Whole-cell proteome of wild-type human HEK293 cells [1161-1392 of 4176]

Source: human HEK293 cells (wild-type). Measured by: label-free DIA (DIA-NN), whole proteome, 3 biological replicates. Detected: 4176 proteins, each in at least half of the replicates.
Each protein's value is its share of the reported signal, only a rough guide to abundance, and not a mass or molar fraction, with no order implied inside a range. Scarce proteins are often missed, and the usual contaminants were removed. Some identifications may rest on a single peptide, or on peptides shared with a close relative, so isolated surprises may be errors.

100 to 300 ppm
Actin-binding LIM protein 1 (ABLIM1); BRISC complex subunit Abraxas 2 (ABRAXAS2); Alpha-actinin-4 (ACTN4); Actin-related protein 3 (ACTR3); Adenylosuccinate lyase (ADSL); Afadin (AFDN); Aminoacyl tRNA synthase complex-interacting multifunctional protein 2 (AIMP2); GTP:AMP phosphotransferase AK3, mitochondrial (AK3); A-kinase anchor protein 8-like (AKAP8L); Aflatoxin B1 aldehyde reductase member 2 (AKR7A2); Chitobiosyldiphosphodolichol beta-mannosyltransferase (ALG1); Annexin A11 (ANXA11); Adenine phosphoribosyltransferase (APRT); Rho GTPase-activating protein 17 (ARHGAP17); Rho GDP-dissociation inhibitor 1 (ARHGDIA); Asparagine synthetase [glutamine-hydrolyzing] (ASNS); Isoaspartyl peptidase/L-asparaginase (ASRGL1).
Autophagy-related protein 9A (ATG9A); V-type proton ATPase 116 kDa subunit a 1 (ATP6V0A1); Aurora kinase B (AURKB); Cell death regulator Aven (AVEN); Brain acid soluble protein 1 (BASP1); Biogenesis of lysosome-related organelles complex 1 subunit 3 (BLOC1S3); Bromodomain-containing protein 4 (BRD4); UPF0688 protein C1orf174 (C1orf174); Caldesmon (CALD1); Cullin-associated NEDD8-dissociated protein 1 (CAND1); Caspase-6 (CASP6); Core-binding factor subunit beta (CBFB); Coiled-coil domain-containing protein 6 (CCDC6); CD320 antigen (CD320); Borealin (CDCA8); CDKN2AIP N-terminal-like protein (CDKN2AIPNL); Calcium homeostasis endoplasmic reticulum protein (CHERP).
Charged multivesicular body protein 4c (CHMP4C); Chromatin target of PRMT1 protein (CHTOP); Creatine kinase U-type, mitochondrial (CKMT1A); CAP-Gly domain-containing linker protein 1 (CLIP1); Cap-specific mRNA (nucleoside-2'-O-)-methyltransferase 1 (CMTR1); CCR4-NOT transcription complex subunit 4 (CNOT4); Cytochrome c oxidase assembly factor 3 homolog, mitochondrial (COA3); Coilin (COIL); Coronin-1C (CORO1C); Copine-1 (CPNE1); Cleavage and polyadenylation specificity factor subunit 3 (CPSF3); Casein kinase I isoform alpha (CSNK1A1); C-terminal-binding protein 2 (CTBP2); Cullin-1 (CUL1); CXXC motif containing zinc binding protein (CZIB); Protein DDI1 homolog 2 (DDI2); ATP-dependent RNA helicase DDX55 (DDX55).
2,4-dienoyl-CoA reductase [(3E)-enoyl-CoA-producing], mitochondrial (DECR1); DNA fragmentation factor subunit alpha (DFFA); Pre-mRNA-splicing factor ATP-dependent RNA helicase DHX16 (DHX16); Exosome complex exonuclease RRP44 (DIS3); DnaJ homolog subfamily A member 2 (DNAJA2); DnaJ homolog subfamily C member 2 (DNAJC2); DNA (cytosine-5)-methyltransferase 1 (DNMT1); Dihydropyrimidinase-related protein 2 (DPYSL2); Cytoplasmic dynein 1 light intermediate chain 2 (DYNC1LI2); Early endosome antigen 1 (EEA1); Eukaryotic translation initiation factor 1 (EIF1); Eukaryotic translation initiation factor 4 gamma 3 (EIF4G3); ER membrane protein complex subunit 6 (EMC6); ELKS/Rab6-interacting/CAST family member 1 (ERC1); General transcription and DNA repair factor IIH helicase/translocase subunit XPB (ERCC3); Erlin-2 (ERLIN2); Exosome complex component MTR3 (EXOSC6).
Protein FAM168A (FAM168A); Protein flightless-1 homolog (FLII); Ras GTPase-activating protein-binding protein 2 (G3BP2); Gem-associated protein 4 (GEMIN4); GDP-L-fucose synthase (GFUS); DNA replication complex GINS protein SLD5 (GINS4); Glutaminase kidney isoform, mitochondrial (GLS); Mannose-1-phosphate guanylyltransferase catalytic subunit beta (GMPPB); Guanine nucleotide-binding protein G(I)/G(S)/G(T) subunit beta-3 (GNB3); Golgin subfamily A member 2 (GOLGA2); General transcription factor 3C polypeptide 1 (GTF3C1); Guanylate kinase (GUK1); Histone H2A type 2-C (H2AC20); Hydroxyacyl-coenzyme A dehydrogenase, mitochondrial (HADH); Trifunctional enzyme subunit beta, mitochondrial (HADHB); HBS1-like protein (HBS1L); Vigilin (HDLBP).
E3 ubiquitin-protein ligase HECTD1 (HECTD1); Hepatocyte growth factor-regulated tyrosine kinase substrate (HGS); Hexokinase-1 (HK1); High mobility group protein HMGI-C (HMGA2); Heterogeneous nuclear ribonucleoprotein D-like (HNRNPDL); Heterochromatin protein 1-binding protein 3 (HP1BP3); GTPase HRas (HRAS); Peroxisomal multifunctional enzyme type 2 (HSD17B4); Hsp70-binding protein 1 (HSPBP1); Serine protease HTRA2, mitochondrial (HTRA2); Interleukin enhancer-binding factor 2 (ILF2); Inositol 1,4,5-trisphosphate-gated calcium channel ITPR3 (ITPR3); KN motif and ankyrin repeat domain-containing protein 2 (KANK2); Lysine--tRNA ligase (KARS1); Ragulator complex protein LAMTOR1 (LAMTOR1); Cytosol aminopeptidase (LAP3); Mitochondrial proton/calcium exchanger protein (LETM1).
Leucine-rich repeat-containing protein 41 (LRRC41); Putative RNA-binding protein Luc7-like 2 (LUC7L2); Cell growth-regulating nucleolar protein (LYAR); Microtubule-actin cross-linking factor 1, isoforms 1/2/3/4/5 (MACF1); Methionine--tRNA ligase, cytoplasmic (MARS1); Protein max (MAX); Methylcrotonoyl-CoA carboxylase beta chain, mitochondrial (MCCC2); Mapk-regulated corepressor-interacting protein 1 (MCRIP1); Mediator of RNA polymerase II transcription subunit 20 (MED20); Mediator of RNA polymerase II transcription subunit 4 (MED4); Methionine aminopeptidase 2 (METAP2); Mitochondrial genome maintenance exonuclease 1 (MGME1); Proliferation marker protein Ki-67 (MKI67); MMS19 nucleotide excision repair protein homolog (MMS19); DNA-3-methyladenine glycosylase (MPG); Large ribosomal subunit protein uL14m (MRPL14); Methionine-R-sulfoxide reductase B3 (MSRB3).
Metallothionein-2 (MT2A); Myb-binding protein 1A (MYBBP1A); N-alpha-acetyltransferase 10 (NAA10); N-alpha-acetyltransferase 15, NatA auxiliary subunit (NAA15); N-alpha-acetyltransferase 30 (NAA30); Nascent polypeptide-associated complex subunit alpha (NACA); Nuclear distribution protein nudE homolog 1 (NDE1); NADH dehydrogenase [ubiquinone] 1 alpha subcomplex subunit 5 (NDUFA5); Neurofilament light polypeptide (NEFL); NF-kappa-B-activating protein (NKAP); Nucleolar protein 56 (NOP56); NAD(P)H dehydrogenase [quinone] 1 (NQO1); Nuclear receptor-binding factor 2 (NRBF2); Nucleobindin-1 (NUCB1); Nuclear pore complex protein Nup155 (NUP155); Nucleoporin NUP42 (NUP42); Nuclear pore complex protein Nup88 (NUP88).
Deubiquitinase OTUD6B (OTUD6B); Serine/threonine-protein kinase PAK 1 (PAK1); PALM2-AKAP2 fusion protein (PALM2AKAP2); Pantothenate kinase 2, mitochondrial (PANK2); Protein PBDC1 (PBDC1); Lymphokine-activated killer T-cell-originated protein kinase (PBK); Protein-L-isoaspartate(D-aspartate) O-methyltransferase (PCMT1); Ethanolamine-phosphate cytidylyltransferase (PCYT2); PDZ and LIM domain protein 2 (PDLIM2); PDZ and LIM domain protein 5 (PDLIM5); Pescadillo homolog (PES1); Prefoldin subunit 6 (PFDN6); 6-phosphogluconate dehydrogenase, decarboxylating (PGD); Membrane-associated progesterone receptor component 1 (PGRMC1); PHD finger protein 23 (PHF23); GPI-anchor transamidase component PIGT (PIGT); Phosphatidylinositol transfer protein beta isoform (PITPNB).
Pleckstrin homology domain-containing family A member 7 (PLEKHA7); Polyisoprenoid diphosphate/phosphate phosphohydrolase PLPP6 (PLPP6); Protein O-glucosyltransferase 2 (POGLUT2); DNA polymerase alpha catalytic subunit (POLA1); DNA polymerase epsilon subunit 4 (POLE4); DNA-directed RNA polymerases I, II, and III subunit RPABC5 (POLR2L); Peptidyl-prolyl cis-trans isomerase F, mitochondrial (PPIF); Protein phosphatase methylesterase 1 (PPME1); Serine/threonine-protein phosphatase PP1-gamma catalytic subunit (PPP1CC); Protein phosphatase 1 regulatory subunit 14B (PPP1R14B); Nuclear inhibitor of protein phosphatase 1 (PPP1R8); 26S proteasome regulatory subunit 10B (PSMC6); 26S proteasome non-ATPase regulatory subunit 13 (PSMD13); Pseudouridylate synthase 1 homolog (PUS1); Ras-related protein Rab-18 (RAB18); Ras-related protein Rab-21 (RAB21); Ras-related C3 botulinum toxin substrate 1 (RAC1).
RPA-related protein RADX (RADX); RNA-binding protein 28 (RBM28); RNA-binding protein 33 (RBM33); Reticulocalbin-2 (RCN2); Replication factor C subunit 4 (RFC4); Telomere-associated protein RIF1 (RIF1); E3 ubiquitin-protein ligase BRE1A (RNF20); RNA-binding protein with serine-rich domain 1 (RNPS1); Replication protein A 70 kDa DNA-binding subunit (RPA1); Ribulose-phosphate 3-epimerase (RPE); Dolichyl-diphosphooligosaccharide--protein glycosyltransferase subunit 1 (RPN1); Regulation of nuclear pre-mRNA domain-containing protein 1B (RPRD1B); RNA polymerase-associated protein RTF1 homolog (RTF1); Reticulon-3 (RTN3); Protein SAAL1 (SAAL1); Secretory carrier-associated membrane protein 3 (SCAMP3); Sex comb on midleg-like protein 2 (SCML2).
Septin-2 (SEPTIN2); Sideroflexin-1 (SFXN1); Adapter SH3BGRL (SH3BGRL); Tricarboxylate transport protein, mitochondrial (SLC25A1); Electrogenic aspartate/glutamate antiporter SLC25A13, mitochondrial (SLC25A13); Mitochondrial adenyl nucleotide antiporter SLC25A24 (SLC25A24); Long-chain fatty acid transport protein 4 (SLC27A4); Schlafen family member 11 (SLFN11); SAFB-like transcription modulator (SLTM); SWI/SNF-related matrix-associated actin-dependent regulator of chromatin subfamily A member 5 (SMARCA5); Synaptosomal-associated protein 23 (SNAP23); Serine/arginine-rich splicing factor 11 (SRSF11); Signal transducer and activator of transcription 1-alpha/beta (STAT1); Serine/threonine-protein kinase 4 (STK4); Syntaxin-7 (STX7); Syntaxin-binding protein 1 (STXBP1); Switch-associated protein 70 (SWAP70).
Thimet oligopeptidase (THOP1); Mitochondrial import inner membrane translocase subunit Tim8 B (TIMM8B); Transmembrane emp24 domain-containing protein 9 (TMED9); Tropomyosin alpha-1 chain (TPM1); Targeting protein for Xklp2 (TPX2); E3 ubiquitin/ISG15 ligase TRIM25 (TRIM25); E3 ubiquitin-protein ligase TRIP12 (TRIP12); Tetratricopeptide repeat protein 39C (TTC39C); Ubiquitin-conjugating enzyme E2 D3 (UBE2D3); Putative E3 ubiquitin-protein ligase UBR7 (UBR7); Ubiquitin carboxyl-terminal hydrolase isozyme L5 (UCHL5); General vesicular transport factor p115 (USO1); Ubiquitin carboxyl-terminal hydrolase 10 (USP10); Non-selective voltage-gated ion channel VDAC3 (VDAC3); WASH complex subunit 2A (WASHC2A); WD repeat and HMG-box DNA-binding protein 1 (WDHD1); WD repeat-containing protein 13 (WDR13).
WD repeat-containing protein 46 (WDR46); E3 ubiquitin-protein ligase XIAP (XIAP); ATP-dependent zinc metalloprotease YME1L1 (YME1L1); 14-3-3 protein eta (YWHAH); Zinc finger protein ZIC 2 (ZIC2); BUB3-interacting and GLEBS motif-containing protein ZNF207 (ZNF207); Zinc finger protein 512 (ZNF512); Zinc finger protein 579 (ZNF579); E3 ubiquitin-protein ligase ZNF598 (ZNF598); Zinc finger protein 638 (ZNF638); Zinc finger HIT domain-containing protein 2 (ZNHIT2).